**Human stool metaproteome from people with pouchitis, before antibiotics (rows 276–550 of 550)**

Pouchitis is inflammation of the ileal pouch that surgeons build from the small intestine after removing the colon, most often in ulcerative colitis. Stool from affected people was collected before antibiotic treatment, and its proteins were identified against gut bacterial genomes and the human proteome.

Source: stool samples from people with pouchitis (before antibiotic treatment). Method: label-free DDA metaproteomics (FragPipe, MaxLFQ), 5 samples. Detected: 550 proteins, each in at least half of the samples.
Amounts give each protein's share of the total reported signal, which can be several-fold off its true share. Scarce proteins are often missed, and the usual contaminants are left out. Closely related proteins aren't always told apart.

| rank | gene or accession | protein | share (ppm) | detected in |
| --- | --- | --- | --- | --- |
| 276 | MGYG000246101_02068 | Membrane-bound lytic murein transglycosylase F | 170 | 4/5 |
| 277 | MGYG000277059_00410 | Methylthioribulose-1-phosphate dehydratase | 170 | 3/5 |
| 278 | MGYG000008540_02911 | hypothetical protein | 170 | 3/5 |
| 279 | CYCS | Cytochrome c | 170 | 4/5 |
| 280 | MGYG000013620_00644 | Glucose-6-phosphate isomerase | 170 | 4/5 |
| 281 | MGYG000002596_02058 | hypothetical protein | 170 | 4/5 |
| 282 | SERPINA5 | Plasma serine protease inhibitor | 170 | 4/5 |
| 283 | MGYG000059311_03337 | hypothetical protein | 160 | 3/5 |
| 284 | MGYG000008131_00720 | Membrane-bound lytic murein transglycosylase F | 160 | 4/5 |
| 285 | MGYG000254055_00939 | Cysteine desulfurase IscS | 160 | 4/5 |
| 286 | CP | Ceruloplasmin | 160 | 4/5 |
| 287 | LEG1 | Protein LEG1 homolog | 160 | 4/5 |
| 288 | MGYG000243030_01465 | NADP-specific glutamate dehydrogenase | 160 | 4/5 |
| 289 | MGYG000014047_00608 | General stress protein CTC | 160 | 3/5 |
| 290 | MGYG000097940_00345 | Branched-chain-amino-acid aminotransferase | 160 | 5/5 |
| 291 | MGYG000214415_01724 | Fatty acid oxidation complex subunit alpha | 160 | 3/5 |
| 292 | MGYG000038313_01118 | Ketol-acid reductoisomerase (NADP(+)) | 160 | 3/5 |
| 293 | MGYG000107518_02383 | Bifunctional protein FolD protein | 150 | 4/5 |
| 294 | MGYG000044519_01903 | Glucose-6-phosphate isomerase | 150 | 3/5 |
| 295 | RETN | Resistin | 150 | 4/5 |
| 296 | MGYG000069015_01596 | hypothetical protein | 150 | 3/5 |
| 297 | MGYG000147758_02391 | Reverse rubrerythrin-1 | 150 | 3/5 |
| 298 | GPI | Glucose-6-phosphate isomerase | 150 | 3/5 |
| 299 | MGYG000127968_00920 | Cysteine synthase | 150 | 3/5 |
| 300 | MGYG000012229_00598 | L-fucose mutarotase | 150 | 3/5 |
| 301 | MGYG000051598_01589 | NAD-specific glutamate dehydrogenase | 140 | 3/5 |
| 302 | MGYG000282116_00855 | hypothetical protein | 140 | 3/5 |
| 303 | MGYG000188052_01503 | Purine-binding protein | 140 | 3/5 |
| 304 | MGYG000028840_00421 | Aldehyde-alcohol dehydrogenase | 140 | 3/5 |
| 305 | MGYG000027950_00586 | Enolase | 140 | 3/5 |
| 306 | MGYG000028456_01709 | 60 kDa chaperonin | 140 | 3/5 |
| 307 | FGG | Fibrinogen gamma chain | 140 | 3/5 |
| 308 | SI | Sucrase-isomaltase, intestinal | 140 | 4/5 |
| 309 | MGYG000250428_01457 | hypothetical protein | 140 | 3/5 |
| 310 | MGYG000205938_01911 | Uronate isomerase | 140 | 3/5 |
| 311 | LAMP1 | Lysosome-associated membrane glycoprotein 1 | 140 | 4/5 |
| 312 | FTL | Ferritin light chain | 140 | 4/5 |
| 313 | ANXA3 | Annexin A3 | 140 | 4/5 |
| 314 | MGYG000072397_01371 | NADP-specific glutamate dehydrogenase | 140 | 3/5 |
| 315 | MGYG000073004_00512 | L-fuculose phosphate aldolase | 140 | 3/5 |
| 316 | MGYG000018503_00103 | Triosephosphate isomerase | 140 | 3/5 |
| 317 | CD47 | Leukocyte surface antigen CD47 | 130 | 4/5 |
| 318 | CKMT1A | Creatine kinase U-type, mitochondrial | 130 | 3/5 |
| 319 | MGYG000201904_00325 | Glucose-6-phosphate isomerase | 130 | 4/5 |
| 320 | MGYG000049906_03535 | Superoxide dismutase | 130 | 3/5 |
| 321 | MGYG000112493_00025 | Leucine-, isoleucine-, valine-, threonine-, and alanine-binding protein | 130 | 4/5 |
| 322 | MGYG000183972_00905 | Elongation factor G | 130 | 4/5 |
| 323 | MGYG000123088_01209 | Pyruvate, phosphate dikinase | 130 | 4/5 |
| 324 | HLA-DRB1 | HLA class II histocompatibility antigen, DRB1 beta chain | 130 | 4/5 |
| 325 | MGYG000229434_01294 | 3-hydroxybutyryl-CoA dehydrogenase | 130 | 3/5 |
| 326 | MGYG000169154_01462 | Formate acetyltransferase 1 | 130 | 3/5 |
| 327 | MGYG000120436_01442 | hypothetical protein | 130 | 4/5 |
| 328 | MGYG000015388_00861 | Transaldolase | 130 | 3/5 |
| 329 | MGYG000194417_02536 | hypothetical protein | 130 | 3/5 |
| 330 | MGYG000180516_00180 | Phosphoenolpyruvate carboxykinase (ATP) | 130 | 3/5 |
| 331 | MGYG000006222_01585 | Glyceraldehyde-3-phosphate dehydrogenase | 120 | 3/5 |
| 332 | MGYG000006874_01899 | Succinate-semialdehyde dehydrogenase (acetylating) | 120 | 4/5 |
| 333 | MGYG000007086_01762 | hypothetical protein | 120 | 5/5 |
| 334 | CPOX | Oxygen-dependent coproporphyrinogen-III oxidase, mitochondrial | 120 | 4/5 |
| 335 | MGYG000255349_02572 | Phosphoenolpyruvate carboxykinase (ATP) | 120 | 3/5 |
| 336 | MGYG000013667_00772 | hypothetical protein | 120 | 4/5 |
| 337 | C9 | Complement component C9 | 120 | 3/5 |
| 338 | MGYG000122827_02339 | Phosphoglycerate kinase | 120 | 3/5 |
| 339 | CDHR5 | Cadherin-related family member 5 | 120 | 3/5 |
| 340 | MGYG000151307_02350 | Elongation factor G | 120 | 3/5 |
| 341 | MGYG000131735_00643 | Elongation factor G | 120 | 3/5 |
| 342 | CPNE3 | Copine-3 | 120 | 3/5 |
| 343 | MGYG000011986_02616 | hypothetical protein | 120 | 3/5 |
| 344 | MGYG000261374_01844 | Polyribonucleotide nucleotidyltransferase | 110 | 4/5 |
| 345 | GSR | Glutathione reductase, mitochondrial | 110 | 4/5 |
| 346 | MGYG000210277_00244 | Pyruvate, phosphate dikinase | 110 | 3/5 |
| 347 | VNN1 | Pantetheinase | 110 | 4/5 |
| 348 | MGYG000242787_00325 | hypothetical protein | 110 | 3/5 |
| 349 | MGYG000003786_00668 | Aspartate-semialdehyde dehydrogenase 2 | 110 | 3/5 |
| 350 | MGYG000027359_00965 | Phosphoglycerate kinase | 110 | 3/5 |
| 351 | MGYG000036520_02030 | Triosephosphate isomerase | 110 | 3/5 |
| 352 | MGYG000123979_00692 | Fructose import binding protein FruE | 110 | 3/5 |
| 353 | MGYG000058181_04871 | Fructose-bisphosphate aldolase | 110 | 3/5 |
| 354 | MGYG000007068_00161 | hypothetical protein | 110 | 3/5 |
| 355 | ALOX5 | Polyunsaturated fatty acid 5-lipoxygenase | 110 | 3/5 |
| 356 | MGYG000002276_02834 | Succinate-semialdehyde dehydrogenase (acetylating) | 110 | 3/5 |
| 357 | MGYG000098895_00874 | D-galactose-binding periplasmic protein | 110 | 3/5 |
| 358 | MGYG000139506_00462 | Acetate kinase | 110 | 3/5 |
| 359 | MGYG000214605_00463 | Sucrose-6-phosphate hydrolase | 110 | 3/5 |
| 360 | MGYG000166892_01237 | hypothetical protein | 110 | 4/5 |
| 361 | MGYG000107373_01023 | Inorganic pyrophosphatase | 110 | 3/5 |
| 362 | MGYG000164672_01165 | 3-ketoacyl-CoA thiolase | 110 | 3/5 |
| 363 | MGYG000008365_01958 | NAD-specific glutamate dehydrogenase | 110 | 3/5 |
| 364 | MGYG000265958_01145 | DNA gyrase subunit A | 100 | 3/5 |
| 365 | MGYG000220225_00758 | NADP-specific glutamate dehydrogenase | 100 | 3/5 |
| 366 | CPA5 | Carboxypeptidase A5 | 100 | 3/5 |
| 367 | MGYG000009677_01375 | NAD-dependent malic enzyme | 100 | 3/5 |
| 368 | MGYG000136933_00240 | Galactose-1-phosphate uridylyltransferase | 100 | 3/5 |
| 369 | SERPINF2 | Alpha-2-antiplasmin | 100 | 3/5 |
| 370 | MGYG000163093_02077 | hypothetical protein | 100 | 3/5 |
| 371 | ENPP3 | Ectonucleotide pyrophosphatase/phosphodiesterase family member 3 | 100 | 3/5 |
| 372 | MGYG000147825_01016 | Elongation factor G | 100 | 3/5 |
| 373 | MGYG000269305_01852 | D-methionine-binding lipoprotein MetQ | 100 | 3/5 |
| 374 | MGYG000078658_00834 | hypothetical protein | 100 | 3/5 |
| 375 | NPC2 | NPC intracellular cholesterol transporter 2 | 99 | 4/5 |
| 376 | MGYG000098389_04002 | hypothetical protein | 98 | 3/5 |
| 377 | MGYG000124463_00672 | Acetate kinase | 98 | 3/5 |
| 378 | MGYG000011923_01658 | L-fucose isomerase | 97 | 3/5 |
| 379 | MGYG000248448_00520 | Elongation factor Tu | 97 | 3/5 |
| 380 | MGYG000005374_00770 | Meso-diaminopimelate D-dehydrogenase | 97 | 3/5 |
| 381 | MGYG000007123_01296 | Aspartate-semialdehyde dehydrogenase 2 | 96 | 3/5 |
| 382 | IGHV3-38 | Probable non-functional immunoglobulin heavy variable 3-38 | 96 | 4/5 |
| 383 | ACTN2 | Alpha-actinin-2 | 95 | 4/5 |
| 384 | MGYG000227042_00842 | hypothetical protein | 95 | 3/5 |
| 385 | MGYG000089754_01594 | hypothetical protein | 94 | 3/5 |
| 386 | MGYG000215712_00900 | hypothetical protein | 94 | 3/5 |
| 387 | MGYG000039371_01665 | Glucose-6-phosphate isomerase | 94 | 3/5 |
| 388 | SERPINA4 | Kallistatin | 94 | 4/5 |
| 389 | SMPDL3B | Acid sphingomyelinase-like phosphodiesterase 3b | 93 | 4/5 |
| 390 | MGYG000036387_00511 | Pyruvate kinase | 93 | 3/5 |
| 391 | LGALS3 | Galectin-3 | 92 | 4/5 |
| 392 | MGYG000028380_01820 | Aspartate carbamoyltransferase | 91 | 3/5 |
| 393 | MGYG000158302_01884 | hypothetical protein | 91 | 3/5 |
| 394 | MGYG000115616_00830 | Elongation factor G | 90 | 3/5 |
| 395 | ABCG2 | Broad substrate specificity ATP-binding cassette transporter ABCG2 | 90 | 3/5 |
| 396 | MGYG000106366_01645 | Phosphoglycerate kinase | 90 | 3/5 |
| 397 | MGYG000019004_00746 | putative nicotinate-nucleotide pyrophosphorylase [carboxylating] | 90 | 3/5 |
| 398 | DNPEP | Aspartyl aminopeptidase | 89 | 3/5 |
| 399 | CEACAM8 | Cell adhesion molecule CEACAM8 | 87 | 4/5 |
| 400 | MGYG000105842_00781 | N-acetylneuraminate lyase | 87 | 3/5 |
| 401 | MGYG000282901_00381 | Phosphate acetyltransferase | 87 | 3/5 |
| 402 | MGYG000161328_02494 | Transcription-repair-coupling factor | 85 | 3/5 |
| 403 | MGYG000232005_01833 | L-lactate dehydrogenase | 84 | 3/5 |
| 404 | MGYG000011400_01835 | 3-hydroxybutyryl-CoA dehydrogenase | 83 | 3/5 |
| 405 | MGYG000007722_00238 | N5-carboxyaminoimidazole ribonucleotide mutase | 83 | 3/5 |
| 406 | MGYG000280041_00770 | Propanediol utilization protein PduA | 83 | 3/5 |
| 407 | MGYG000038110_01226 | Pyruvate kinase I | 83 | 3/5 |
| 408 | REG3A | Regenerating islet-derived protein 3-alpha | 82 | 3/5 |
| 409 | IGKV1-17 | Immunoglobulin kappa variable 1-17 | 82 | 3/5 |
| 410 | TPP1 | Tripeptidyl-peptidase 1 | 81 | 3/5 |
| 411 | MGYG000025936_02599 | Putative xanthine dehydrogenase molybdenum-binding subunit XdhA | 80 | 3/5 |
| 412 | MGYG000097392_00292 | DNA protection during starvation protein | 80 | 3/5 |
| 413 | MMP8 | Neutrophil collagenase | 79 | 3/5 |
| 414 | MGYG000038171_02284 | Triosephosphate isomerase | 78 | 4/5 |
| 415 | MGYG000014960_01242 | Glutamine synthetase | 77 | 3/5 |
| 416 | MGYG000117545_01812 | Ketol-acid reductoisomerase (NADP(+)) | 77 | 4/5 |
| 417 | MGYG000098027_00657 | hypothetical protein | 76 | 3/5 |
| 418 | MGYG000229128_00960 | hypothetical protein | 76 | 3/5 |
| 419 | VDAC2 | Non-selective voltage-gated ion channel VDAC2 | 76 | 4/5 |
| 420 | MGYG000007846_00841 | hypothetical protein | 76 | 3/5 |
| 421 | MGYG000061914_01347 | Galactose-6-phosphate isomerase subunit LacB | 75 | 4/5 |
| 422 | MGYG000006143_02233 | Glycine/sarcosine/betaine reductase complex component C subunit beta | 75 | 3/5 |
| 423 | CAT | Catalase | 75 | 4/5 |
| 424 | NAALADL1 | Aminopeptidase NAALADL1 | 74 | 4/5 |
| 425 | ANXA4 | Annexin A4 | 74 | 3/5 |
| 426 | MGYG000182692_00968 | 2,3-bisphosphoglycerate-independent phosphoglycerate mutase | 73 | 3/5 |
| 427 | IGHV3-72 | Immunoglobulin heavy variable 3-72 | 73 | 3/5 |
| 428 | MGYG000261006_01121 | 60 kDa chaperonin | 73 | 3/5 |
| 429 | NPM1 | Nucleophosmin | 73 | 3/5 |
| 430 | CD36 | Platelet glycoprotein 4 | 73 | 4/5 |
| 431 | MGYG000185079_01135 | hypothetical protein | 72 | 3/5 |
| 432 | MGYG000257798_01429 | hypothetical protein | 72 | 3/5 |
| 433 | MGYG000133056_00375 | 2-dehydro-3-deoxygluconokinase | 72 | 3/5 |
| 434 | MGYG000160763_02233 | hypothetical protein | 72 | 3/5 |
| 435 | VDAC1 | Non-selective voltage-gated ion channel VDAC1 | 71 | 4/5 |
| 436 | ITIH4 | Inter-alpha-trypsin inhibitor heavy chain H4 | 71 | 4/5 |
| 437 | IGHV3-9 | Immunoglobulin heavy variable 3-9 | 71 | 3/5 |
| 438 | MGYG000224145_01403 | Carbon monoxide dehydrogenase 1 | 71 | 3/5 |
| 439 | MGYG000008912_01402 | Glycerol dehydrogenase | 71 | 3/5 |
| 440 | SIAE | Sialate O-acetylesterase | 70 | 4/5 |
| 441 | ANXA6 | Annexin A6 | 70 | 3/5 |
| 442 | MGYG000233318_00883 | Thiol-disulfide oxidoreductase ResA | 70 | 3/5 |
| 443 | MGYG000138817_00891 | Glutamine synthetase | 69 | 3/5 |
| 444 | XDH | Xanthine dehydrogenase/oxidase | 69 | 4/5 |
| 445 | PEPD | Xaa-Pro dipeptidase | 69 | 4/5 |
| 446 | MGYG000010895_00309 | Xylulose-5-phosphate/fructose-6-phosphate phosphoketolase | 68 | 3/5 |
| 447 | MUC3A | Mucin-3A | 68 | 4/5 |
| 448 | MGYG000096730_00920 | Elongation factor G | 68 | 3/5 |
| 449 | MGYG000263042_04192 | Membrane-bound lytic murein transglycosylase F | 67 | 3/5 |
| 450 | CA4 | Carbonic anhydrase 4 | 66 | 3/5 |
| 451 | MGYG000009987_00289 | Chaperone protein DnaK | 66 | 3/5 |
| 452 | VTN | Vitronectin | 64 | 3/5 |
| 453 | SERPINA3 | Alpha-1-antichymotrypsin | 63 | 3/5 |
| 454 | MGYG000269755_00728 | Glutamine-binding periplasmic protein | 63 | 3/5 |
| 455 | NT5E | 5'-nucleotidase | 62 | 3/5 |
| 456 | NCSTN | Nicastrin | 62 | 4/5 |
| 457 | MGYG000099323_00886 | Acetate kinase | 61 | 3/5 |
| 458 | MGYG000030038_00281 | Xylose isomerase | 61 | 3/5 |
| 459 | MGYG000009961_02150 | Isoaspartyl dipeptidase | 61 | 3/5 |
| 460 | SERPINB6 | Serpin B6 | 60 | 3/5 |
| 461 | MGYG000232871_00210 | Membrane lipoprotein TmpC | 60 | 3/5 |
| 462 | FN1 | Fibronectin | 59 | 3/5 |
| 463 | MGYG000230556_01365 | Galactokinase | 58 | 4/5 |
| 464 | ALDH3A2 | Aldehyde dehydrogenase family 3 member A2 | 58 | 3/5 |
| 465 | MGYG000106824_00988 | Bifunctional purine biosynthesis protein PurH | 58 | 3/5 |
| 466 | HPX | Hemopexin | 57 | 3/5 |
| 467 | MGYG000138194_00740 | Chaperone protein DnaK | 57 | 3/5 |
| 468 | OLFM4 | Olfactomedin-4 | 56 | 4/5 |
| 469 | MGYG000054453_02633 | hypothetical protein | 56 | 3/5 |
| 470 | AZGP1 | Zinc-alpha-2-glycoprotein | 55 | 3/5 |
| 471 | MGYG000045834_01449 | Cysteine synthase A | 55 | 3/5 |
| 472 | SERPINA6 | Corticosteroid-binding globulin | 55 | 3/5 |
| 473 | PGLYRP1 | Peptidoglycan recognition protein 1 | 55 | 3/5 |
| 474 | RPS3 | Small ribosomal subunit protein uS3 | 54 | 3/5 |
| 475 | MGYG000038214_00843 | hypothetical protein | 54 | 3/5 |
| 476 | TMIGD1 | Transmembrane and immunoglobulin domain-containing protein 1 | 54 | 3/5 |
| 477 | HEXB | Beta-hexosaminidase subunit beta | 54 | 3/5 |
| 478 | MGYG000036489_00384 | Urease subunit beta | 54 | 3/5 |
| 479 | CDH17 | Cadherin-17 | 53 | 3/5 |
| 480 | MGYG000099687_00537 | Glucose-6-phosphate isomerase | 53 | 3/5 |
| 481 | MGYG000025911_00154 | Aspartate carbamoyltransferase | 53 | 3/5 |
| 482 | SLC3A1 | Amino acid transporter heavy chain SLC3A1 | 52 | 3/5 |
| 483 | MGYG000282233_00658 | NADP-specific glutamate dehydrogenase | 52 | 3/5 |
| 484 | MGYG000051519_00357 | hypothetical protein | 52 | 3/5 |
| 485 | MGYG000075218_00281 | hypothetical protein | 51 | 3/5 |
| 486 | NAGLU | Alpha-N-acetylglucosaminidase | 51 | 4/5 |
| 487 | MGYG000067197_00684 | Imidazolonepropionase | 51 | 3/5 |
| 488 | SMR3B | Submaxillary gland androgen-regulated protein 3B | 50 | 3/5 |
| 489 | MGYG000014528_02646 | Dihydrolipoyllysine-residue acetyltransferase component of pyruvate dehydrogenase complex | 50 | 3/5 |
| 490 | MGYG000064625_01769 | N-acetylglucosamine-6-phosphate deacetylase | 50 | 3/5 |
| 491 | MUC5B | Mucin-5B | 49 | 4/5 |
| 492 | MGYG000242787_02102 | Ketol-acid reductoisomerase (NAD(+)) | 49 | 3/5 |
| 493 | MGYG000074404_03024 | Putative aminotransferase/MSMEI_6121 | 49 | 4/5 |
| 494 | TKT | Transketolase | 48 | 3/5 |
| 495 | MGYG000193739_00859 | Ribose-5-phosphate isomerase A | 48 | 3/5 |
| 496 | MGYG000008766_00326 | Choline trimethylamine-lyase | 46 | 3/5 |
| 497 | MGYG000159685_01281 | Allantoate amidohydrolase | 46 | 3/5 |
| 498 | MGYG000137323_02181 | Glycerophosphodiester phosphodiesterase, periplasmic | 46 | 3/5 |
| 499 | ATRN | Attractin | 46 | 3/5 |
| 500 | MGYG000133791_01052 | L-ribulose-5-phosphate 4-epimerase UlaF | 45 | 3/5 |
| 501 | MGYG000008081_00628 | 4-hydroxy-tetrahydrodipicolinate synthase | 44 | 3/5 |
| 502 | MGYG000110355_00690 | Transketolase | 44 | 3/5 |
| 503 | MGYG000273983_01050 | Elongation factor G | 44 | 3/5 |
| 504 | MGYG000137740_02823 | HTH-type transcriptional repressor PurR | 44 | 3/5 |
| 505 | MGYG000158463_01842 | hypothetical protein | 40 | 3/5 |
| 506 | MGYG000031466_00882 | hypothetical protein | 40 | 3/5 |
| 507 | MGYG000139943_00220 | hypothetical protein | 40 | 3/5 |
| 508 | GGT1 | Glutathione hydrolase 1 proenzyme | 39 | 3/5 |
| 509 | ANXA1 | Annexin A1 | 39 | 3/5 |
| 510 | MGYG000141508_02480 | hypothetical protein | 39 | 3/5 |
| 511 | MGYG000044794_01037 | Polyribonucleotide nucleotidyltransferase | 39 | 3/5 |
| 512 | DLD | Dihydrolipoyl dehydrogenase, mitochondrial | 39 | 3/5 |
| 513 | MGYG000227904_00408 | NADP-dependent isopropanol dehydrogenase | 37 | 3/5 |
| 514 | GUSB | Beta-glucuronidase | 37 | 3/5 |
| 515 | MGYG000008826_02438 | hypothetical protein | 37 | 3/5 |
| 516 | GSDME | Gasdermin-E | 36 | 3/5 |
| 517 | MGYG000007068_00193 | General stress protein 16U | 36 | 3/5 |
| 518 | MGYG000094633_00970 | Choline trimethylamine-lyase | 36 | 3/5 |
| 519 | MGYG000150245_03943 | Fructose-bisphosphate aldolase class 1 | 35 | 3/5 |
| 520 | MGYG000115237_01834 | Elongation factor G | 35 | 3/5 |
| 521 | MGYG000009066_02151 | Trehalose import ATP-binding protein SugC | 34 | 3/5 |
| 522 | MGYG000075487_00414 | Oligo-1,6-glucosidase | 34 | 3/5 |
| 523 | MGYG000027564_01968 | Putative oxidoreductase YgfK | 34 | 3/5 |
| 524 | MGAM2 | Probable maltase-glucoamylase 2 | 33 | 3/5 |
| 525 | FAH | Fumarylacetoacetase | 33 | 3/5 |
| 526 | MGYG000177514_00991 | Deoxyribose-phosphate aldolase | 33 | 3/5 |
| 527 | MGYG000064486_00266 | Aspartate carbamoyltransferase catalytic subunit | 33 | 3/5 |
| 528 | ZG16B | Pancreatic adenocarcinoma up-regulated factor | 32 | 4/5 |
| 529 | MGYG000207920_00337 | L-arabinose isomerase | 32 | 3/5 |
| 530 | HSPA5 | Endoplasmic reticulum chaperone BiP | 29 | 3/5 |
| 531 | FLNA | Filamin-A | 28 | 3/5 |
| 532 | MGYG000057045_02225 | 1,4-alpha-glucan branching enzyme GlgB | 28 | 3/5 |
| 533 | MGYG000024832_00233 | Aspartyl/glutamyl-tRNA(Asn/Gln) amidotransferase subunit B | 28 | 3/5 |
| 534 | PCOLCE | Procollagen C-endopeptidase enhancer 1 | 27 | 3/5 |
| 535 | SCARB2 | Lysosome membrane protein 2 | 27 | 3/5 |
| 536 | GPD2 | Glycerol-3-phosphate dehydrogenase, mitochondrial | 26 | 3/5 |
| 537 | CRISP3 | Cysteine-rich secretory protein 3 | 26 | 3/5 |
| 538 | JUP | Junction plakoglobin | 25 | 3/5 |
| 539 | MGYG000132307_00378 | Branched-chain-amino-acid aminotransferase | 24 | 3/5 |
| 540 | MGYG000012480_00493 | Elongation factor G | 23 | 3/5 |
| 541 | MGYG000137978_00396 | hypothetical protein | 23 | 3/5 |
| 542 | MGYG000245554_05288 | Formate dehydrogenase-O major subunit | 22 | 3/5 |
| 543 | MGYG000011318_01750 | hypothetical protein | 22 | 3/5 |
| 544 | MGYG000070759_02631 | Bifunctional PGK/TIM | 21 | 3/5 |
| 545 | MGYG000021005_00594 | hypothetical protein | 21 | 3/5 |
| 546 | MGYG000053873_00260 | Xylulose kinase | 20 | 3/5 |
| 547 | MGYG000249544_02203 | hypothetical protein | 19 | 3/5 |
| 548 | DSP | Desmoplakin | 19 | 3/5 |
| 549 | MGYG000009961_02773 | Protein LacX, plasmid | 17 | 3/5 |
| 550 | HLA-DMA | HLA class II histocompatibility antigen, DM alpha chain | 12 | 3/5 |